Hemk1, MTRF1L release factor glutamine methyltransferase in Mus musculus

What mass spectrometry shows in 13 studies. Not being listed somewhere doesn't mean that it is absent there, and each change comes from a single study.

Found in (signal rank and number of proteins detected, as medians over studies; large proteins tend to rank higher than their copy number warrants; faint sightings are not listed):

- MIN6 cells [no. 4300 of 8300 (1 study)]
- brown adipose tissue [no. 4700 of 7900 (1 study)]

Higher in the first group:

- primary B cells from mouse lymph nodes | activated vs naive | quantified only in Activated control (n=3)
- primary CD4+ T cells from mice transduced with an empty vector | CD3/CD28 activation for 24 h vs non-stimulated, empty vector | 1.6x (n=4)
- primary CD4+ T cells from mice transduced with an empty vector | CD3/CD28 activation for 48 h vs non-stimulated, empty vector | 2.3x (n=4)
- mouse embryonic fibroblasts and early iPSC colonies during reprogramming with Yamanaka factors | CYLD-deficient vs wild-type, day 4 of reprogramming | 4.1x (n=3)
- ultrapure mitochondria isolated from liver of adult male C57BL/6N mice on a chow diet | IMT vs vehicle, both on a chow diet | 2.7x (n=3)
- liver of mice | liver-specific Lonp1 knockout vs wild type | 3.5x (n=3)
- sorted male germ cells from mouse testis | zygotene vs leptotene spermatocytes | 1.8x (n=3)

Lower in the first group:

- membrane fraction of bone marrow cells from INR leukemic mice co-cultured with bone marrow endothelial cells | Compound 27 Elovl1 inhibitor (7 days) vs vehicle | 2.6x (n=3)
- activated OT-1 CD8 T cells expanded in culture from mouse lymph nodes, fixed and sorted by cell cycle phase | late G1 (high phospho-Rb) vs G0/early G1 (low phospho-Rb) | 1.9x (n=3)
- in vitro activated cytotoxic T lymphocytes from mouse, maintained in IL-2 | Usp30 knockout vs wild type, IL-2 maintained | 1.8x (n=4)
- in vitro activated cytotoxic T lymphocytes from mouse, maintained in IL-2 | Usp30 knockout vs wild type, both restimulated with anti-CD3 for 4.5 h | 2.1x (n=4)
- liver of mice | with gut microbiota vs germ-free, both fed high oleic safflower oil diet | 1.7x (n=5)
- right ventricle of mice | Pkp2 conditional knockout vs control | 1.4x (n=5)
- sorted male germ cells from mouse testis | round spermatids vs late diplotene spermatocytes | 1.7x (n=3)